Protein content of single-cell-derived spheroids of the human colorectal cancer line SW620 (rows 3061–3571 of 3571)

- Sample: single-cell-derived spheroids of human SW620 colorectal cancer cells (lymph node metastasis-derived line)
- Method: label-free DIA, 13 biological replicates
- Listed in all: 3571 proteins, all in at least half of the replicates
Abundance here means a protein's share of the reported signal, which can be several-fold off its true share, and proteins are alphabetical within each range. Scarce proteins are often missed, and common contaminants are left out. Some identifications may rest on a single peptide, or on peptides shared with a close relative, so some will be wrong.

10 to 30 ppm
Gene name	Protein id
AAAS	Q9NRG9
ASF1B	Q9NVP2
CDS2	O95674
CETN2	P41208
COG5	Q9UP83
DOLPP1	Q86YN1
EIF1AD	Q8N9N8
FERMT2	Q96AC1
IREB2	P48200
LTV1	Q96GA3
MAN1A1	P33908
PAAF1	Q9BRP4
PAIP2	Q9BPZ3
PEX3	P56589
SCLY	Q96I15
SLC4A1AP	Q9BWU0
SRP19	P09132
THOC7	Q6I9Y2
TOMM20	Q15388
UXT	Q9UBK9
ZMYND8	Q9ULU4

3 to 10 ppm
Gene name	Accession
ABAT	P80404
ABCB6	Q9NP58
ABCC1	P33527
ABCC2	Q92887
ABCD1	P33897
ACAD10	Q6JQN1
ACOT8	O14734
ACP6	Q9NPH0
ACSF3	Q4G176
ACYP1	P07311
ADAM10	O14672
ADAP1/ADAP2	O75689
ADGRE5	P48960
ADGRG1	Q9Y653
ADO	Q96SZ5
AKAP1	Q92667
AKT1S1	Q96B36
ALKBH3	Q96Q83
ANAPC13	Q9BS18
ANAPC7	Q9UJX3
ANK3	Q12955
ANKRD28	O15084
ANKRD52	Q8NB46
ANO6	Q4KMQ2
AP3S2	P59780
AP4S1	Q9Y587
ARHGEF12	Q9NZN5
ARIH1	Q9Y4X5
ARMC6	Q6NXE6
ARMCX3	Q9UH62
ARPIN	Q7Z6K5
ASL	P04424
ASPH	Q12797
ATG7	O95352
ATL1	Q8WXF7
ATP6AP1	Q15904
AURKB	Q96GD4
BAG3	O95817
BAG4	O95429
BAZ1A	Q9NRL2
BCKDK	O14874
BLVRB	P30043
BMS1	Q14692
BORCS5	Q969J3
BSDC1	Q9NW68
C11orf98	E9PRG8
C17orf75	Q9HAS0
C1orf174	Q8IYL3
C4A	P0C0L4
C5orf22	Q49AR2
C8orf33	Q9H7E9
CANT1	Q8WVQ1
CASP6	P55212
CASP8	Q14790
CCDC43	Q96MW1
CCNH	P51946
CD151	P48509
CDC16	Q13042
CDC27	P30260
CDK12	Q9NYV4
CDK7	P50613
CEBPZ	Q03701
CFL2	Q9Y281
CHAF1B	Q13112
CHCHD4	Q8N4Q1
CHID1	Q9BWS9
CIAO1	O76071
CIP2A	Q8TCG1
CLIC3	O95833
CLIP2	Q9UDT6
CLYBL	Q8N0X4
CNOT10	Q9H9A5
CNOT11	Q9UKZ1
COA4	Q9NYJ1
COG1	Q8WTW3
COLGALT2	Q8IYK4
COMMD2	Q86X83
COMTD1	Q86VU5
COX15	Q7KZN9
CRAT	P43155
CUTC	Q9NTM9
CWC22	Q9HCG8
CXorf38	Q8TB03
CYB5A	P00167
DAXX	Q9UER7
DCAF1	Q9Y4B6
DCAF13	Q9NV06
DCAF15	Q66K64
DCTD	P32321
DDAH1	O94760
DDX10	Q13206
DDX41	Q9UJV9
DDX49	Q9Y6V7
DENND4C	Q5VZ89
DHRS1	Q96LJ7
DHX16	O60231
DIP2B	Q9P265
DLGAP5	Q15398
DNAJC10	Q8IXB1
DNAJC13	O75165
DNAJC17	Q9NVM6
DUSP3	P51452
ECSIT	Q9BQ95
EFL1	Q7Z2Z2
EIF2D	P41214
EIPR1	Q53HC9
ELF1	P32519
ELMOD2	Q8IZ81
EML3	Q32P44
EMSY	Q7Z589
ENPP4	Q9Y6X5
EPHB2	P29323
EPN1	Q9Y6I3
ERCC6L	Q2NKX8
ERVMER34-1	Q9H9K5
ETFRF1	Q6IPR1
ETHE1	O95571
EXD2	Q9NVH0
EXOC2	Q96KP1
EXOC7	Q9UPT5
EXOSC1	Q9Y3B2
EXOSC10	Q01780
EYA3	Q99504
FAM210A	Q96ND0
FAM98C	Q17RN3
FANCD2	Q9BXW9
FARP1	Q9Y4F1
FASTKD5	Q7L8L6
FBXO2	Q9UK22
FBXO22	Q8NEZ5
FDX2	Q6P4F2
FGD3	Q5JSP0
FHOD1	Q9Y613
FIBP	O43427
FLOT1	O75955
FLYWCH2	Q96CP2
FMC1	Q96HJ9
FN3KRP	Q9HA64
FOXP4	Q8IVH2
FUCA1	P04066
GABARAP	O95166
GAK	O14976
GALE	Q14376
GALNT2	Q10471
GBF1	Q92538
GDI1	P31150
GEMIN5	Q8TEQ6
GM2A	P17900
GMIP	Q9P107
GOLM1	Q8NBJ4
GPD1L	Q8N335
GSTM2	P28161
GTF2H2/GTF2H2C	Q13888
GTF3C1	Q12789
H1-10	Q92522
H1-3	P16402
HACD2	Q6Y1H2
HAGH	Q16775
HAUS6	Q7Z4H7
HGH1	Q9BTY7
HIGD1A	Q9Y241
HLCS	P50747
HMCES	Q96FZ2
HMG20A	Q9NP66
HNF1A	P20823
HSPA1L	P34931
HYPK	Q9NX55
IFIT5	Q13325
IFT27	Q9BW83
IFT46	Q9NQC8
ILVBL	A1L0T0
INPP1	P49441
INPP5D	Q92835
INTS5	Q6P9B9
ISCU	Q9H1K1
ITPK1	Q13572
JAGN1	Q8N5M9
KAT8	Q9H7Z6
KCMF1	Q9P0J7
KCTD5	Q9NXV2
KDM2A	Q9Y2K7
KIF11	P52732
KPNA6	O60684
LEMD3	Q9Y2U8
LHPP	Q9H008
LIG3	P49916
LRRC8A	Q8IWT6
MAB21L4	Q08AI8
MAD1L1	Q9Y6D9
MAD2L1	Q13257
MALSU1	Q96EH3
MAN2A1	Q16706
MAP2K3	P46734
MAPK13	O15264
MARS2	Q96GW9
MAX	P61244
MCFD2	Q8NI22
MEAF6	Q9HAF1
MED14	O60244
MED24	O75448
MED4	Q9NPJ6
METAP1	P53582
METTL2B/METTL2A	Q6P1Q9
MIA3	Q5JRA6
MLKL	Q8NB16
MMS19	Q96T76
MNAT1	P51948
MOCS3	O95396
MON2	Q7Z3U7
MPHOSPH10	O00566
MPHOSPH8	Q99549
MRPL3	P09001
MRPS21	P82921
MRRF	Q96E11
MSRA	Q9UJ68
MT-CO3	P00414
MTCL1	Q9Y4B5
MTDH	Q86UE4
MTHFS	P49914
MTMR12	Q9C0I1
MYO15B	Q96JP2
MYO1D	O94832
NAA35	Q5VZE5
NAGLU	P54802
NCAPG2	Q86XI2
NCR3LG1	Q68D85
NDUFA6	P56556
NDUFAF4	Q9P032
NDUFS5	O43920
NEK9	Q8TD19
NELFA	Q9H3P2
NHEJ1	Q9H9Q4
NKD1	Q969G9
NMD3	Q96D46
NMNAT3	Q96T66
NOL10	Q9BSC4
NR2C2AP	Q86WQ0
NRBP1	Q9UHY1
NSMCE4A	Q9NXX6
NTPCR	Q9BSD7
NUB1	Q9Y5A7
NUBPL	Q8TB37
NUDT16	Q96DE0
NUDT2	P50583
NUP85	Q9BW27
OS9	Q13438
OSGEP	Q9NPF4
OVCA2	Q8WZ82
PAK4	O96013
PALS1	Q8N3R9
PARVB	Q9HBI1
PATL1	Q86TB9
PBLD	P30039
PCID2	Q5JVF3
PDE6D	O43924
PDS5B	Q9NTI5
PDXP	Q96GD0
PEX19	P40855
PFKM	P08237
PGRMC2	O15173
PIGS	Q96S52
PIGT	Q969N2
PIK3C2A	O00443
PKP4	Q99569
PLEKHF2	Q9H8W4
PLOD1	Q02809
PLOD3	O60568
PNKP	Q96T60
PNPLA4	P41247
PNPLA6	Q8IY17
POGLUT1	Q8NBL1
POLR1A	O95602
POLR2D	O15514
PPM1B	O75688
PPM1F	P49593
PPP6R1	Q9UPN7
PRKAG1	P54619
PRKCA	P17252
PRKCI	P41743
PRRC2C	Q9Y520
PRXL2B	Q8TBF2
PSAP	P07602
PSEN1	P49768
PTPN12	Q05209
PTPN23	Q9H3S7
Q6ZSR9	Q6ZSR9
QTRT1	Q9BXR0
RAB9A	P51151
RAD9A	Q99638
RALA	P11233
RASA1	P20936
RB1CC1	Q8TDY2
RBBP9	O75884
RBM15	Q96T37
RBM19	Q9Y4C8
RBM22	Q9NW64
RBM47	A0AV96
REPIN1	Q9BWE0
REPS1	Q96D71
RETSAT	Q6NUM9
RING1	Q06587
RMND5A	Q9H871
RNF181	Q9P0P0
RNF214	Q8ND24
RNF40	O75150
RPAP1	Q9BWH6
RPP40	O75818
RPRD1A	Q96P16
RPRD2	Q5VT52
RPUSD2	Q8IZ73
RRAGC/RRAGD	Q9HB90
RSF1	Q96T23
RSRC2	Q7L4I2
RTF1	Q92541
RUFY1	Q96T51
RWDD4	Q6NW29
S100A14	Q9HCY8
SCAF11	Q99590
SCAMP2	O15127
SCRN2	Q96FV2
SDCBP	O00560
SEH1L	Q96EE3
SEPTIN6	Q14141
SERPINF1	P36955
SFT2D2	O95562
SH3BP1	Q9Y3L3
SH3GLB2	Q9NR46
SHC1/SHC2	P29353
SIT1	Q9Y3P8
SLC27A4	Q6P1M0
SLC38A1	Q9H2H9
SLC38A5	Q8WUX1
SLC39A14	Q15043
SLU7	O95391
SLX9	Q9NSI2
SMAP2	Q8WU79
SMARCAD1	Q9H4L7
SMARCD1	Q96GM5
SMIM11	P58511
SNF8	Q96H20
SPATS2L	Q9NUQ6
SPINDOC	Q9BUA3
SQLE	Q14534
SRBD1	Q8N5C6
STAG1	Q8WVM7
STAT3	P40763
STRIP1	Q5VSL9
STX18	Q9P2W9
STX4	Q12846
STXBP2	Q15833
STXBP3	O00186
SUGP1	Q8IWZ8
SUGP2	Q8IX01
SUN1	O94901
SUN2	Q9UH99
SUPV3L1	Q8IYB8
SURF1	Q15526
SVIP	Q8NHG7
SYNE2	Q8WXH0
TACC1	O75410
TBC1D22A	Q8WUA7
TBL2	Q9Y4P3
TBPL1	P62380
TELO2	Q9Y4R8
TEX264	Q9Y6I9
TFAP4	Q01664
THEM6	Q8WUY1
THNSL1	Q8IYQ7
THOC1	Q96FV9
THUMPD3	Q9BV44
TIMELESS	Q9UNS1
TIMM8A	O60220
TM7SF3	Q9NS93
TM9SF1	O15321
TMBIM6	P55061
TMEM165	Q9HC07
TNFRSF10B	O14763
TNPO2	O14787
TONSL	Q96HA7
TOR3A	Q9H497
TOX3	O15405
TOX4	O94842
TPRKB	Q9Y3C4
TPX2	Q9ULW0
TRADD	Q15628
TRAFD1	O14545
TRAPPC4	Q9Y296
TRIO	O75962
TRIT1	Q9H3H1
TRMT2A	Q8IZ69
TRMT5	Q32P41
TRUB1	Q8WWH5
TSEN15	Q8WW01
TSEN34	Q9BSV6
TSPAN14	Q8NG11
TSPAN6	O43657
TSPYL1	Q9H0U9
TSR2	Q969E8
UBE3C	Q15386
UBXN6	Q9BZV1
UNC119B	A6NIH7
UNK	Q9C0B0
UPF2	Q9HAU5
URB1	O60287
URB2	Q14146
USP19	O94966
USP9Y	O00507
UTP18	Q9Y5J1
UTP20	O75691
VAMP7	P51809
VAV2	P52735
VCPIP1	Q96JH7
VPS18	Q9P253
VPS28	Q9UK41
VPS52	Q8N1B4
WWP2	O00308
XIAP	P98170
XPO4	Q9C0E2
YBX3	P16989
YIPF4	Q9BSR8
YTHDC2	Q9H6S0
ZFYVE16	Q7Z3T8
ZMYM2	Q9UBW7
ZMYM3	Q14202
ZNF703	Q9H7S9
ZNF76/ZNF143	P36508
ZNHIT2	Q9UHR6
ZZEF1	O43149

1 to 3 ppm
Gene	Accession
AMDHD2	Q9Y303
ANKHD1	Q8IWZ3
ARHGEF1	Q92888
CDK2AP1	O14519
CDK5	Q00535
CDK5RAP1	Q96SZ6
CGREF1	Q99674
CLN6	Q9NWW5
DDX24	Q9GZR7
DHX32	Q7L7V1
EXOC5	O00471
FNBP1L	Q5T0N5
FYN	P06241
GPRC5C	Q9NQ84
GPS2	Q13227
GRB7	Q14451
GTF3C3	Q9Y5Q9
HELLS	Q9NRZ9
ICOSLG	O75144
INTS4	Q96HW7
ITPRID2	P28290
KAT7	O95251
LIG4	P49917
MGME1	Q9BQP7
MICU1	Q9BPX6
MLH1	P40692
MTCH1	Q9NZJ7
NUP153	P49790
PHIP/BRWD1	Q8WWQ0
PPP1R18	Q6NYC8
PREPL	Q4J6C6
PRKAB1	Q9Y478
RBM4B	Q9BQ04
RBPJ	Q06330
SDF2	Q99470
SERPINA10	Q9UK55
SLC4A7	Q9Y6M7
SMYD2	Q9NRG4
SP3	Q02447
SPC25	Q9HBM1
STAU2	Q9NUL3
STX16	O14662
STX6	O43752
TAF10	Q12962
TAOK3	Q9H2K8
TIPIN	Q9BVW5
TLE2	Q04725
TMEM41B	Q5BJD5
TRMT1L	Q7Z2T5
TTPAL	Q9BTX7
UACA	Q9BZF9
USF1	P22415
VIRMA	Q69YN4
VPS13C	Q709C8
YEATS2	Q9ULM3
YEATS4	O95619
ZNF428	Q96B54
ZWILCH	Q9H900

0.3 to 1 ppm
Symbol	Accession
ACBD5	Q5T8D3
ALG9	Q9H6U8
GOLGA8O/GOLGA8N/GOLGA8Q	A6NCC3
SMTN	P53814